## PC 18:0_20:3

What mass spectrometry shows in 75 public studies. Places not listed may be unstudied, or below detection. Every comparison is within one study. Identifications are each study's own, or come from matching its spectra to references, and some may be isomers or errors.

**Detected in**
* blood plasma (Homo sapiens)	10 studies
* liver (Mus musculus)	8 studies
* blood plasma (Mus musculus)	4 studies
* MDA-MB-231 cells (Homo sapiens)	3 studies
* heart (Mus musculus)	3 studies
* blood serum (Homo sapiens)	2 studies
* A549 cells (Homo sapiens)	2 studies
* left ventricle (Homo sapiens)	2 studies
* Hep3B cells (Homo sapiens)	2 studies
* brain (Mus musculus)	2 studies
* ear skin (Mus musculus)	2 studies
* skeletal muscle (Mus musculus)	2 studies
* white adipose tissue (Mus musculus)	2 studies
* bone marrow-derived macrophages (Mus musculus)	2 studies
* basal ganglia (Mus musculus)	2 studies
* cerebellum (Mus musculus)	2 studies
* cerebral cortex (Mus musculus)	2 studies
* hippocampus (Mus musculus)	2 studies
* hypothalamus (Mus musculus)	2 studies
* medulla (Mus musculus)	2 studies
* midbrain (Mus musculus)	2 studies
* olfactory bulb (Mus musculus)	2 studies
* pons (Mus musculus)	2 studies
* thalamus (Mus musculus)	2 studies
* right ventricle (Ovis aries)	2 studies
* skeletal muscle (Danio rerio)	1 study
* HEK293 cells (Homo sapiens)	1 study
* dried blood spots (Homo sapiens)	1 study
* iPSC-derived cardiomyocytes (Homo sapiens)	1 study
* tongue (Homo sapiens)	1 study
* subcutaneous adipose tissue (Homo sapiens)	1 study
* visceral adipose tissue (Homo sapiens)	1 study
* cerebrospinal fluid (Homo sapiens)	1 study
* superior frontal grey matter (Homo sapiens)	1 study
* superior frontal white matter (Homo sapiens)	1 study
* superior parietal grey matter (Homo sapiens)	1 study
* superior parietal white matter (Homo sapiens)	1 study
* A549 cells (Homo sapiens with Rickettsia parkeri)	1 study
* umbilical cord blood plasma (Homo sapiens)	1 study
* HCT116 spheroids (Homo sapiens)	1 study
* HT-29 spheroids (Homo sapiens)	1 study
* aortic valve (Homo sapiens)	1 study
* U2OS cells (Homo sapiens)	1 study
* MCF-7 cells (Homo sapiens)	1 study
* T-47D cells (Homo sapiens)	1 study
* MIA PaCa-2 cells (Homo sapiens)	1 study
* temporal cortex (Brodmann area 38) (Homo sapiens)	1 study
* RCC4 cells (Homo sapiens)	1 study
* HT-1080 cells (Homo sapiens)	1 study
* leaf (Lactuca sativa)	1 study
* fruit (Malus domestica)	1 study
* C2C12 cells (Mus musculus)	1 study
* adrenal gland (Mus musculus)	1 study
* brown adipose tissue (Mus musculus)	1 study
* eye (Mus musculus)	1 study
* kidney (Mus musculus)	1 study
* small intestine (Mus musculus)	1 study
* testis (Mus musculus)	1 study
* skin (Mus musculus)	1 study
* retina (Mus musculus)	1 study
* embryonic fibroblasts (Mus musculus)	1 study
* adipose tissue (Mus musculus)	1 study
* inguinal adipose tissue (Mus musculus)	1 study
* perigonadal adipose tissue (Mus musculus)	1 study
* KPC cells (Mus musculus)	1 study
* NIH-3T3 cells (Mus musculus)	1 study
* heart ventricle (Mus musculus)	1 study
* liver tumor (Mus musculus)	1 study
* CD8+ T cells (Mus musculus)	1 study
* cerebrum (Mus musculus)	1 study
* spinal cord (Mus musculus)	1 study
* cultured cells (Mycoplasma mycoides)	1 study
* white adipose tissue (Myotis lucifugus)	1 study
* leaf (Ocimum basilicum)	1 study
* blood serum (Rattus norvegicus)	1 study
* blood plasma (Rattus norvegicus)	1 study
* gastrocnemius muscle (Rattus norvegicus)	1 study
* heart (Rattus norvegicus)	1 study
* kidney (Rattus norvegicus)	1 study
* lung (Rattus norvegicus)	1 study
* liver (Rattus norvegicus)	1 study
* brown adipose tissue (Rattus norvegicus)	1 study
* white adipose tissue (Rattus norvegicus)	1 study

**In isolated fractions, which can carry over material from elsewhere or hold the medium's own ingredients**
* skeletal muscle, mitochondria (Homo sapiens)	1 study
* frontal cortex, extracellular vesicles (Homo sapiens)	1 study
* endothelial cells, extracellular vesicles (Mus musculus)	1 study
* heart, mitochondria (Mus musculus)	1 study
* NIH-3T3 cells, nucleus (Mus musculus)	1 study
* NIH-3T3 cells, membranes (Mus musculus)	1 study
* skeletal muscle, mitochondria (Mus musculus)	1 study
* blood plasma, lipoprotein fractions (Mus musculus)	1 study
* kidney cortex, mitochondria (Rattus norvegicus)	1 study

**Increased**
* blood plasma of male C57BL/6 mice | high-fat diet for 10 weeks vs chow diet, both in adult mice | 2.7-fold (n=10)
* bone marrow-derived macrophages from male C57BL/6J mice | TLR3 ligand (48 h) vs untreated | 1.5-fold (n=4)
* bone marrow-derived macrophages from male C57BL/6J mice | TLR4 ligand (48 h) vs untreated | 1.6-fold (n=4)
* bone marrow-derived macrophages from male C57BL/6J mice | TLR7 ligand (48 h) vs no ligand, both preloaded with acetylated LDL | 2-fold (n=4)
* bone marrow-derived macrophages differentiated in culture from C57BL/6J mice | TLR3 ligand (24 h) vs untreated | 2.3-fold (n=4)
* bone marrow-derived macrophages differentiated in culture from C57BL/6J mice | TLR4 ligand (24 h) vs untreated | 1.9-fold (n=4)
* bone marrow-derived macrophages from C57BL/6J mice | TLR3 ligand (48 h) vs untreated, wild type | 1.8-fold (n=3)
* bone marrow-derived macrophages from C57BL/6J mice | TLR4 ligand (48 h) vs untreated, wild type | 1.6-fold (n=4)
* bone marrow-derived macrophages from C57BL/6J mice | TLR3 ligand (48 h) vs untreated | 1.6-fold (n=4)
* bone marrow-derived macrophages from C57BL/6J mice, wild-type | TLR3 ligand vs untreated | 2.3-fold (n=4)
* bone marrow-derived macrophages from C57BL/6J mice, wild-type | TLR4 ligand plus interferon-gamma vs untreated | 1.9-fold (n=4)
* ear skin of mice at 10 weeks of age | Spade vs wild type at 10 weeks | 2.3-fold (n=3)
* liver of adult male mice | chronic 10% CCl4 vs olive oil control | 1.7-fold (n=6)
* human MCF-7 breast cancer cells | giredestrant (7 days) vs DMSO | 3.4-fold (n=4)
* human MCF-7 breast cancer cells | giredestrant (14 days) vs DMSO | 3.4-fold (n=4)
* human MCF-7 breast cancer cells | giredestrant (1 nM, 7 days) vs DMSO | 3.4-fold (n=4)
* human MCF-7 breast cancer cells | palbociclib (200 nM, 7 days) vs DMSO | 2.8-fold (n=4)
* human MCF-7 breast cancer cells | giredestrant plus palbociclib (7 days) vs DMSO | 8.8-fold (n=4)
* (peri)nuclear fraction of mouse NIH-3T3 fibroblasts | valinomycin (10 µM, 48 h) vs vehicle | 2.2-fold (n=3)
* non-nuclear membrane fraction of mouse NIH-3T3 fibroblasts | valinomycin (10 µM, 48 h) vs vehicle | 2-fold (n=3)
* human T-47D breast cancer cells | giredestrant (1 nM, 7 days) vs DMSO | 1.8-fold (n=4)
* human T-47D breast cancer cells | giredestrant plus palbociclib (7 days) vs DMSO | 3.2-fold (n=4)

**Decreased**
* blood plasma of 26-week-old female mice | alkylglycerol diet vs standard chow, in non-transgenic mice | 1.6-fold (n=11)
* bone marrow-derived macrophages from male C57BL/6J mice | TLR7 ligand (48 h) vs untreated | 2.2-fold (n=4)
* bone marrow-derived macrophages from male C57BL/6J mice | TLR9 ligand (48 h) vs untreated | 2.1-fold (n=4)
* bone marrow-derived macrophages differentiated in culture from C57BL/6J mice | TLR2 ligand (48 h) vs untreated | 1.6-fold (n=4)
* bone marrow-derived macrophages differentiated in culture from C57BL/6J mice | TLR7 ligand (48 h) vs untreated | 1.6-fold (n=4)
* bone marrow-derived macrophages differentiated in culture from C57BL/6J mice | TLR9 ligand (48 h) vs untreated | 1.8-fold (n=4)
* bone marrow-derived macrophages from C57BL/6J mice | TLR2 ligand (48 h) vs untreated, TRIF knockout | 1.9-fold (n=4)
* bone marrow-derived macrophages from C57BL/6J mice | TLR2 ligand (48 h) vs untreated | 1.8-fold (n=4)
* bone marrow-derived macrophages from C57BL/6J mice | TLR7 ligand (48 h) vs untreated | 2-fold (n=4)
* bone marrow-derived macrophages from C57BL/6J mice | TLR9 ligand (48 h) vs untreated | 1.8-fold (n=4)
* bone marrow-derived macrophages from C57BL/6J mice, IFNAR knockout | interferon-gamma vs untreated, in IFNAR knockout cells | 1.7-fold (n=4)
* bone marrow-derived macrophages from C57BL/6J mice, IFNAR knockout | TLR4 ligand vs untreated, in IFNAR knockout cells | 2.1-fold (n=4)
* brain of 8-10 week old male C57BL/6J mice | Fads2 knockout vs wild type | 2.8-fold (n=3)
* brown adipose tissue of 8-10 week old male C57BL/6J mice | Fads2 knockout vs wild type | 9.5-fold (n=3)
* activated OT-I CD8+ T cells from mice expanded in culture | phosphoethanolamine (1 day) vs control medium | 1.7-fold (n=5)
* activated OT-I CD8+ T cells from mice expanded in culture | phosphoethanolamine (3 days) vs control medium | 1.6-fold (n=5)
* activated OT-I CD8+ T cells from mice expanded in culture | phosphoethanolamine (5 days) vs control medium | 1.7-fold (n=5)
* ear skin of 8-10 week old male C57BL/6J mice | Fads2 knockout vs wild type | 2.4-fold (n=3)
* eye of 8-10 week old male C57BL/6J mice | Fads2 knockout vs wild type | 3.1-fold (n=3)
* human Hep3B cells expressing wild-type PNPLA3 | oleic acid (24 h) vs basal medium, in wild-type PNPLA3 cells | 2.3-fold (n=12)
* human Hep3B cells expressing PNPLA3(I148M) | oleic acid (24 h) vs basal medium, in PNPLA3(I148M) cells | 2.3-fold (n=12)
* kidney of 8-10 week old male C57BL/6J mice | Fads2 knockout vs wild type | 6.6-fold (n=3)
* liver of 8-10 week old male C57BL/6J mice | Fads2 knockout vs wild type | 5.2-fold (n=3)
* liver of female fat-1 transgenic mice fed a high-fat diet | ethanol binge (5 g/kg, 9 h) vs saline, fat-1 mice on a high-fat diet | 1.6-fold (n=7)
* human MDA-MB-231 breast cancer cells | Zeb1 stable knockdown vs shCtrl control | 7.1-fold (n=9)
* skeletal muscle of 8-10 week old male C57BL/6J mice | Fads2 knockout vs wild type | 2.1-fold (n=3)
* small intestine of 8-10 week old male C57BL/6J mice | Fads2 knockout vs wild type | 4.6-fold (n=3)
* white adipose tissue of 8-10 week old male C57BL/6J mice | Fads2 knockout vs wild type | 3.4-fold (n=3)